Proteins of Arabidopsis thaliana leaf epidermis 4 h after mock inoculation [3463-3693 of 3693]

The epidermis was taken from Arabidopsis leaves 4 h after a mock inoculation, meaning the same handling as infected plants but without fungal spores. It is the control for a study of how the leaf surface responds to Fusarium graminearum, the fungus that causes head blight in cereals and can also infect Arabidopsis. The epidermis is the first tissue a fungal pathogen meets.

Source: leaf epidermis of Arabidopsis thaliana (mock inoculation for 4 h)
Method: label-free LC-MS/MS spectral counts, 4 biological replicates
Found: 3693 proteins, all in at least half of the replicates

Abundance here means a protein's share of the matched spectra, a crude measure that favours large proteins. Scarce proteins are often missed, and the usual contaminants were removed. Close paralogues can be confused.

gene,accession,description,amount (ppm),found in
PEX14,Q9FXT6,Peroxisomal membrane protein PEX14,39,3/4
ATG18A,Q93VB2,Autophagy-related protein 18a,39,3/4
GAUT1,Q9LE59,Polygalacturonate 4-alpha-galacturonosyltransferase,39,3/4
ALT3,Q8W583,"Acyl-acyl carrier protein thioesterase ATL3, chloroplastic",39,3/4
2ODDC23.1,Q84MB6,Homoarginine-6-hydroxylase 2-ODD-C23.1,39,3/4
VDAC4,Q9FKM2,Mitochondrial outer membrane protein porin 4,39,3/4
ARAC8,Q9SU67,Rac-like GTP-binding protein ARAC8,39,3/4
At2g03420,AT2G03420,unknown protein,39,3/4
At5g56140,Q9FKT4,KH domain-containing protein At5g56140,39,3/4
At5g55860,Q9LVQ4,WEB family protein At5g55860,39,3/4
GRIK1,Q93V58,Serine/threonine-protein kinase GRIK1,39,3/4
At2g24580,Q9SJA7,Probable sarcosine oxidase,39,3/4
RIN4,Q8GYN5,RPM1-interacting protein 4,39,3/4
NPF6.4,Q9LVE0,Protein NRT1/ PTR FAMILY 6.4,39,3/4
PRMT11,Q9SU94,Protein arginine N-methyltransferase 1.1,39,3/4
At5g15870,AT5G15870,glycosyl hydrolase family 81 protein,39,3/4
CSN7,Q94JU3,COP9 signalosome complex subunit 7,39,3/4
RABA2D,Q9FIF9,Ras-related protein RABA2d,39,3/4
UGT89A2,Q9LZD8,UDP-glycosyltransferase 89A2,39,3/4
SBT1.6,O49607,Subtilisin-like protease SBT1.6,39,3/4
SQE3,Q8VYH2,Squalene epoxidase 3,39,3/4
MPPalpha2,O04308,"Probable mitochondrial-processing peptidase subunit alpha-2, chloroplastic/mitochondrial",39,3/4
At5g06830,Q9FG23,CDK5RAP3 protein homolog,39,3/4
At1g13820,AT1G13820,alpha/beta-Hydrolases superfamily protein,39,3/4
TMN3,Q9ZPS7,Transmembrane 9 superfamily member 3,39,3/4
At3g47610,AT3G47610,transcription regulators,39,3/4
UBA2A,Q9LES2,UBP1-associated protein 2A,39,3/4
At1g11480,AT1G11480,eukaryotic translation initiation factor-related,39,3/4
At1g04780,AT1G04780,Ankyrin repeat family protein,39,3/4
SCPL50,Q9M9Q6,Serine carboxypeptidase-like 50,39,3/4
At2g25310,AT2G25310,Protein of unknown function (DUF2012),39,3/4
TH2,F4KFT7,"Bifunctional TH2 protein, mitochondrial",39,3/4
IMP1B,Q84VZ6,Mitochondrial ATP-independent inner membrane protease subunit 2,39,3/4
CYP72A11,Q9LUC9,Cytochrome P450 72A11,39,3/4
DIN4,Q9LDY2,"2-oxoisovalerate dehydrogenase subunit beta 2, mitochondrial",39,3/4
ARASP,O80885,"Membrane metalloprotease ARASP, chloroplastic",39,3/4
At1g15060,AT1G15060,Alpha/beta hydrolase family protein,39,3/4
PAF2,O23712,Proteasome subunit alpha type-1-B,39,3/4
IRE,Q9LE81,Probable serine/threonine protein kinase IRE,39,3/4
AFP1,Q9LQ98,Ninja-family protein AFP1,39,3/4
At1g32160,AT1G32160,Protein of unknown function (DUF760),39,3/4
PDF1.3,O80995,Defensin-like protein 14,39,3/4
CRK42,Q9FNE1,Cysteine-rich receptor-like protein kinase 42,39,3/4
At1g51730,AT1G51730,Ubiquitin-conjugating enzyme family protein,39,3/4
RH20,Q9C718,DEAD-box ATP-dependent RNA helicase 20,39,3/4
At1g64330,AT1G64330,myosin heavy chain-related,39,3/4
APF2,Q9LNJ3,Aspartyl protease family protein 2,39,3/4
TATC,Q9SJV5,"Sec-independent protein translocase protein TATC, chloroplastic",39,3/4
BSL3,Q9SHS7,Serine/threonine-protein phosphatase BSL3,39,3/4
UCH3,Q8GWE1,Ubiquitin carboxyl-terminal hydrolase 3,39,3/4
CYP23,Q8LDR3,Peptidyl-prolyl cis-trans isomerase CYP23,39,3/4
At4g39820,AT4G39820,Tetratricopeptide repeat (TPR)-like superfamily protein,39,3/4
At5g17670,AT5G17670,alpha/beta-Hydrolases superfamily protein,39,3/4
At1g17620,AT1G17620,Late embryogenesis abundant (LEA) hydroxyproline-rich glycoprotein family,39,3/4
SMD1B,Q9SY09,Small nuclear ribonucleoprotein SmD1b,39,3/4
LKR/SDH,Q9SMZ4,Alpha-aminoadipic semialdehyde synthase,39,3/4
At2g41600,AT2G41600,Mitochondrial glycoprotein family protein,39,3/4
At4g09520,AT4G09520,Cofactor-independent phosphoglycerate mutase,39,3/4
CYP76C2,O64637,Cytochrome P450 76C2,39,3/4
At4g01130,Q9M153,GDSL esterase/lipase At4g01130,39,3/4
At2g44970,AT2G44970,alpha/beta-Hydrolases superfamily protein,39,3/4
MKK4,O80397,Mitogen-activated protein kinase kinase 4,39,3/4
At4g17270,Q9M0M4,Putative MO25-like protein At4g17270,39,3/4
SWO1,F4JP43,Protein SWOLLEN 1,39,3/4
SKIP16,Q9LND7,F-box protein SKIP16,39,3/4
ALDH3H1,Q70DU8,Aldehyde dehydrogenase family 3 member H1,39,3/4
At5g45160,Q9FKE9,Protein ROOT HAIR DEFECTIVE 3 homolog 2,39,3/4
AHASS2,Q9FFF4,"Acetolactate synthase small subunit 2, chloroplastic",39,3/4
At1g02020,AT1G02020,nitroreductase family protein,39,3/4
At5g51010,AT5G51010,Rubredoxin-like superfamily protein,39,3/4
FLOT1,Q501E6,Flotillin-like protein 1,39,3/4
CYP81D1,Q9FG65,Cytochrome P450 81D1,39,3/4
TIP41L,Q8VXY4,TIP41-like protein,39,3/4
At4g27595,F4JJP1,"WEB family protein At4g27595, chloroplastic",39,3/4
At5g24810,AT5G24810,ABC1 family protein,39,3/4
CAT1,Q96528,Catalase-1,39,3/4
At4g32285,Q8S9J8,Probable clathrin assembly protein At4g32285,39,3/4
At5g03900,Q8GW20,"Uncharacterized protein At5g03900, chloroplastic",39,3/4
APS3,O23324,"ATP-sulfurylase 3, chloroplastic",39,3/4
LTO1,Q8L540,Thiol-disulfide oxidoreductase LTO1,39,3/4
At3g15110,AT3G15110,unknown protein,39,3/4
At5g06120,AT5G06120,ARM repeat superfamily protein,39,3/4
At5g59140,AT5G59140,BTB/POZ domain-containing protein,39,3/4
TOM2AH2,Q93XY5,Tetraspanin-18,39,3/4
At4g36440,AT4G36440,unknown protein,39,3/4
IBR3,Q8RWZ3,Probable acyl-CoA dehydrogenase IBR3,39,3/4
RPS7C,Q8LD03,Small ribosomal subunit protein eS7x,39,3/4
CYP71,Q8W4D0,Peptidyl-prolyl cis-trans isomerase CYP71,39,3/4
BET11,Q9M2J9,Bet1-like SNARE 1-1,39,3/4
ARP7,Q8L4Y5,Actin-related protein 7,39,3/4
At5g04710,AT5G04710,Zn-dependent exopeptidases superfamily protein,39,3/4
UGT80A2,Q9M8Z7,Sterol 3-beta-glucosyltransferase UGT80A2,39,3/4
AERO2,Q7X9I4,Endoplasmic reticulum oxidoreductin-2,39,3/4
DHDPS2,Q9FVC8,"4-hydroxy-tetrahydrodipicolinate synthase 2, chloroplastic",39,3/4
UPS2,Q9ZQ89,Ureide permease 2,39,3/4
CSY2,Q9LXS6,"Citrate synthase 2, peroxisomal",39,3/4
ATAB2,Q9SFB3,"Protein TAB2 homolog, chloroplastic",39,3/4
S-ACP-DES5,Q9M879,"Stearoyl-[acyl-carrier-protein] 9-desaturase 5, chloroplastic",39,3/4
COG3,F4HQ84,Conserved oligomeric Golgi complex subunit 3,39,3/4
SDH7B,Q3E870,"Succinate dehydrogenase subunit 7B, mitochondrial",39,3/4
BAG1,Q0WUQ1,BAG family molecular chaperone regulator 1,39,3/4
RNJ,Q84W56,Ribonuclease J,39,3/4
At3g58640,AT3G58640,Mitogen activated protein kinase kinase kinase-related,39,3/4
ycf3,P61843,Photosystem I assembly protein Ycf3,39,3/4
RABA1F,Q9FJH0,Ras-related protein RABA1f,39,2/4
PAL3,P45725,Phenylalanine ammonia-lyase 3,39,2/4
MNS1,Q9C512,"Mannosyl-oligosaccharide 1,2-alpha-mannosidase MNS1",39,2/4
PDH-E1 BETA,Q9C6Z3,"Pyruvate dehydrogenase E1 component subunit beta-2, chloroplastic",39,2/4
ECR1,O65041,NEDD8-activating enzyme E1 catalytic subunit,39,2/4
KIN11,P92958,SNF1-related protein kinase catalytic subunit alpha KIN11,39,2/4
ATG3,Q0WWQ1,Autophagy-related protein 3,39,2/4
SPI,F4HZB2,Protein SPIRRIG,39,2/4
At5g49980,Q9LTX2,Transport inhibitor response 1-like protein,39,2/4
FMOGS-OX3,Q9SXE1,Flavin-containing monooxygenase FMO GS-OX3,39,2/4
At5g18470,AT5G18470,Curculin-like (mannose-binding) lectin family protein,39,2/4
TFIIB1,P48512,Transcription initiation factor IIB-1,39,2/4
At5g04440,AT5G04440,Protein of unknown function (DUF1997),21,2/4
CHLG,Q38833,"Chlorophyll synthase, chloroplastic",21,2/4
CYP71B34,Q9LIP6,Cytochrome P450 71B34,21,2/4
At3g19508,Q1G3M2,LYR motif-containing protein At3g19508,21,2/4
At5g21060,AT5G21060,Glyceraldehyde-3-phosphate dehydrogenase-like family protein,21,2/4
At3g15680,AT3G15680,Ran BP2/NZF zinc finger-like superfamily protein,21,2/4
CHX20,Q9M353,Cation/H(+) antiporter 20,21,2/4
CCR4-1,Q8W0Z9,Carbon catabolite repressor protein 4 homolog 1,21,2/4
PLDGAMMA1,Q9T053,Phospholipase D gamma 1,21,2/4
POT13,Q8LPL8,Potassium transporter 13,21,2/4
At5g57950,AT5G57950,"26S proteasome regulatory subunit, putative",21,2/4
COG0212,Q9SRE0,5-formyltetrahydrofolate cyclo-ligase-like protein COG0212,21,2/4
At1g74320,Q8L518,Probable choline kinase 2,21,2/4
At5g59960,AT5G59960,unknown protein,21,2/4
SRF6,Q9C8M9,Protein STRUBBELIG-RECEPTOR FAMILY 6,21,2/4
At1g35420,AT1G35420,alpha/beta-Hydrolases superfamily protein,21,2/4
At1g08220,AT1G08220,FUNCTIONS IN: molecular_function unknown,21,2/4
IPK2a,Q9LY23,Inositol polyphosphate multikinase alpha,21,2/4
SSL4,Q9SD07,Protein STRICTOSIDINE SYNTHASE-LIKE 4,21,2/4
ERDJ3B,Q9LZK5,DnaJ protein ERDJ3B,20,2/4
At5g48380,Q9ASS4,Probably inactive leucine-rich repeat receptor-like protein kinase At5g48380,20,2/4
MAEA,Q9M2V9,Protein MAEA homolog,20,2/4
UGT76C2,Q9FIA0,UDP-glycosyltransferase 76C2,20,2/4
ycf2-A,P56786,Protein Ycf2,20,2/4
At5g09390,AT5G09390,CD2-binding protein-related,20,2/4
At5g11580,AT5G11580,Regulator of chromosome condensation (RCC1) family protein,20,2/4
At3g07180,AT3G07180,GPI transamidase component PIG-S-related,20,2/4
At5g38980,AT5G38980,unknown protein,20,2/4
HAG3,Q93ZR1,Elongator complex protein 3,20,2/4
At3g18940,AT3G18940,clast3-related,20,2/4
PUX9,Q4V3D3,Plant UBX domain-containing protein 9,20,2/4
At5g60460,AT5G60460,"Preprotein translocase Sec, Sec61-beta subunit protein",20,2/4
UGLYAH,Q8GXV5,(S)-ureidoglycine aminohydrolase,20,2/4
NOP5-2,Q9MAB3,Probable nucleolar protein 5-2,20,2/4
AK2,O23653,"Aspartokinase 2, chloroplastic",20,2/4
IQD2,Q93ZH7,Protein IQ-DOMAIN 2,20,2/4
SCYL2B,Q9C9H8,SCY1-like protein 2 B,20,2/4
At2g39270,Q84JF7,"Probable adenylate kinase 6, chloroplastic",20,2/4
ASE1,Q9SI61,"Amidophosphoribosyltransferase 1, chloroplastic",20,2/4
LRK10L-2.6,D7SFH9,Protein SUPPRESSOR OF NPR1-1 CONSTITUTIVE 4,20,2/4
At1g67680,AT1G67680,SRP72 RNA-binding domain,20,2/4
HERK1,Q9LX66,Receptor-like protein kinase HERK 1,20,2/4
SEC5B,F4HWE6,Exocyst complex component SEC5B,20,2/4
ARAC1,Q38902,Rac-like GTP-binding protein ARAC1,20,2/4
ORP3B,Q9SR33,Oxysterol-binding protein-related protein 3B,20,2/4
PIP1.4,Q39196,Probable aquaporin PIP1-4,20,2/4
ZW10,O48626,Centromere/kinetochore protein zw10 homolog,20,2/4
At2g36410,AT2G36410,Family of unknown function (DUF662),20,2/4
MKK1,Q94A06,Mitogen-activated protein kinase kinase 1,19,2/4
MOS1,Q9SB63,Protein MODIFIER OF SNC1 1,19,2/4
RPS20,Q9ASV6,Small ribosomal subunit protein bS20c,19,2/4
FTRA2,Q8LBP6,"Ferredoxin-thioredoxin reductase subunit A2, chloroplastic",19,2/4
EIF4B3,Q9SZP8,Eukaryotic translation initiation factor 4B3,19,2/4
SUC1,Q39232,Sucrose transport protein SUC1,19,2/4
At4g20720,AT4G20720,dentin sialophosphoprotein-related,19,2/4
TUBG1,P38557,Tubulin gamma-1 chain,19,2/4
PDK,Q9SBJ1,"[Pyruvate dehydrogenase (acetyl-transferring)] kinase, mitochondrial",19,2/4
PDE338,Q9M9H4,"Protein PIGMENT DEFECTIVE 338, chloroplastic",19,2/4
At1g67950,AT1G67950,RNA-binding (RRM/RBD/RNP motifs) family protein,19,2/4
TOM2A,Q9C5W7,Tobamovirus multiplication protein 2A,19,2/4
PBL27,Q1PDV6,Serine/threonine-protein kinase PBL27,19,2/4
RSZ22A,Q9SJA6,Serine/arginine-rich splicing factor RSZ22A,19,2/4
RPS16B,Q9M8X9,Small ribosomal subunit protein uS9y,19,2/4
CCT6B,Q8L7N0,T-complex protein 1 subunit zeta 2,19,2/4
PUR7,P38025,"Phosphoribosylaminoimidazole-succinocarboxamide synthase, chloroplastic",19,2/4
BGLU42,Q9FIW4,Beta-glucosidase 42,19,2/4
GGH3,Q9ZV85,Probable gamma-glutamyl hydrolase 3,19,2/4
EXPA8,O22874,Expansin-A8,19,2/4
At4g16800,F4JML5,"Probable enoyl-CoA hydratase 2, mitochondrial",19,2/4
UGT84A3,O23401,UDP-glycosyltransferase 84A3,19,2/4
PMK,Q9C6T1,"Phosphomevalonate kinase, peroxisomal",19,2/4
At5g58640,AT5G58640,"Selenoprotein, Rdx type",19,2/4
At5g52420,AT5G52420,unknown protein,19,2/4
UGT80B1,Q9XIG1,Sterol 3-beta-glucosyltransferase UGT80B1,19,2/4
STP13,Q94AZ2,Sugar transport protein 13,19,2/4
PEX1,Q9FNP1,Peroxisomal ATPase PEX1,19,2/4
PAI2,Q42527,"N-(5'-phosphoribosyl)anthranilate isomerase 2, chloroplastic",19,2/4
SQD2,Q8S4F6,Sulfoquinovosyl transferase SQD2,19,2/4
At3g17520,AT3G17520,Late embryogenesis abundant protein (LEA) family protein,19,2/4
At3g53950,AT3G53950,glyoxal oxidase-related protein,19,2/4
CHI-B,P19171,Basic endochitinase B,19,2/4
At2g47060,O80719,Probable receptor-like protein kinase At2g47060,19,2/4
CIPK26,Q84VQ3,CBL-interacting serine/threonine-protein kinase 26,19,2/4
CDC5,P92948,Cell division cycle 5-like protein,19,2/4
FMOGS-OX5,A8MRX0,Flavin-containing monooxygenase FMO GS-OX5,19,2/4
At4g37820,AT4G37820,unknown protein,19,2/4
At1g29840,AT1G29840,alpha/beta-Hydrolases superfamily protein,19,2/4
APK1,Q43295,"Adenylyl-sulfate kinase 1, chloroplastic",19,2/4
At2g12400,AT2G12400,unknown protein,19,2/4
MLP34,Q9SSK7,MLP-like protein 34,19,2/4
ASN2,Q9LV77,Asparagine synthetase [glutamine-hydrolyzing] 2,19,2/4
GPC1,Q9FJB4,Glycerophosphocholine acyltransferase 1,19,2/4
BXL3,Q9LXD6,Beta-D-xylosidase 3,19,2/4
RPL36A,O80929,Large ribosomal subunit protein eL36z,19,2/4
At1g66070,AT1G66070,Translation initiation factor eIF3 subunit,19,2/4
MTX1,O64471,Mitochondrial outer membrane import complex protein METAXIN,19,2/4
PI4KA1,Q9SXA1,Phosphatidylinositol 4-kinase alpha 1,19,2/4
GCS1,F4HTM3,Mannosyl-oligosaccharide glucosidase GCS1,19,2/4
FTA,Q9LX33,Protein farnesyltransferase/geranylgeranyltransferase type-1 subunit alpha,19,2/4
At3g28510,Q9LH84,AAA-ATPase At3g28510,19,2/4
At2g30105,P0C895,LRR repeats and ubiquitin-like domain-containing protein At2g30105,19,2/4
UGT71B7,Q9LSY5,UDP-glycosyltransferase 71B7,19,2/4
At5g05200,Q9ASX5,"Uncharacterized aarF domain-containing protein kinase At5g05200, chloroplastic",19,2/4
MFDX2,Q8S904,"Adrenodoxin-like protein 2, mitochondrial",19,2/4
NEK7,Q9LHI7,Serine/threonine-protein kinase Nek7,19,2/4
NUP1,Q9CAF4,Nuclear pore complex protein NUP1,19,2/4
At2g04570,Q9SJB4,GDSL esterase/lipase At2g04570,19,2/4
At1g68590,Q9SX22,Small ribosomal subunit protein cS23z,19,2/4
VHA-E3,P0CAN7,V-type proton ATPase subunit E3,19,2/4
SCL30A,Q9LHP2,Serine/arginine-rich SC35-like splicing factor SCL30A,19,2/4
NADP-ME1,O82191,NADP-dependent malic enzyme 1,19,2/4
SE,Q9ZVD0,Serrate RNA effector molecule,19,2/4
GSTU4,Q9ZW27,Glutathione S-transferase U4,19,2/4
VAMP721,Q9ZTW3,Vesicle-associated membrane protein 721,19,2/4
ABCB27,Q0WML0,ABC transporter B family member 27,19,2/4